# Human Man-13 embryonic stem cell conditioned medium: E6 versus E8 medium for 48 hours

Man-13 human embryonic stem cells were switched from pluripotency-maintaining E8 medium to E6 for 48 hours. E6 lacks FGF2 and TGF-beta, the growth factors that sustain self-renewal, so the switch starts an early, undirected exit from pluripotency. The medium the cells had conditioned was compared between the two conditions, using equal amounts of protein.

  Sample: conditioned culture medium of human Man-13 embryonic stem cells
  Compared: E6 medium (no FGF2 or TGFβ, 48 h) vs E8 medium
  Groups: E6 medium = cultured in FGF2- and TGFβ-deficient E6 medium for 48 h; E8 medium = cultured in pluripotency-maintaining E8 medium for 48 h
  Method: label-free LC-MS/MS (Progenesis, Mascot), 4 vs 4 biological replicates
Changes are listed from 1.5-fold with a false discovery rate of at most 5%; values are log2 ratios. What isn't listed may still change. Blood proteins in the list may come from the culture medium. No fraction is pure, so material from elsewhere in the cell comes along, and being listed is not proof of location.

Of 2310 proteins compared, 5 were higher and 20 lower in “E6 medium” than in “E8 medium”.

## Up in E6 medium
{"Gene or accession": "FGFR1", "Log2 ratio": "+3.4"}
{"Gene or accession": "B3KTQ0", "Log2 ratio": "+2.7"}
{"Gene or accession": "FST", "Log2 ratio": "+2.0"}
{"Gene or accession": "STAM", "Log2 ratio": "+1.5"}
{"Gene or accession": "HNRNPA0", "Log2 ratio": "+1.0"}

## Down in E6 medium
{"Id": "UBQLN4", "Log2 ratio": -4.8}
{"Id": "ADAMTS8", "Log2 ratio": -3.5}
{"Id": "PLAUR", "Log2 ratio": -3.4}
{"Id": "B7Z507", "Log2 ratio": -2.9}
{"Id": "CHGA", "Log2 ratio": -2.4}
{"Id": "Q6ZRU0", "Log2 ratio": -2.3}
{"Id": "B2RAF9", "Log2 ratio": -2.2}
{"Id": "NPTX2", "Log2 ratio": -2.1}
{"Id": "NTS", "Log2 ratio": -2.0}
{"Id": "SFRP2", "Log2 ratio": -1.9}
{"Id": "PDGFD", "Log2 ratio": -1.9}
{"Id": "ERVMER34-1", "Log2 ratio": -1.7}
{"Id": "GNPTG", "Log2 ratio": -1.7}
{"Id": "IGFBP4", "Log2 ratio": -1.6}
{"Id": "SERPINE1", "Log2 ratio": -1.5}
{"Id": "SEMA3A", "Log2 ratio": -1.5}
{"Id": "LRG1", "Log2 ratio": -1.5}
{"Id": "ANOS1", "Log2 ratio": -1.5}
{"Id": "EPHA1", "Log2 ratio": -1.4}
{"Id": "SEMA3F", "Log2 ratio": -1.2}

Fibroblast growth factor receptor 1 and follistatin rise in E6 medium. Chromogranin-A, neuronal pentraxin-2, semaphorin-3A, SFRP2 and several other secreted factors fall, so secreted proteins as a class tend to be lower after growth-factor withdrawal. Because each sample was loaded at equal total protein, these are shifts in relative composition of the medium rather than in total output per cell.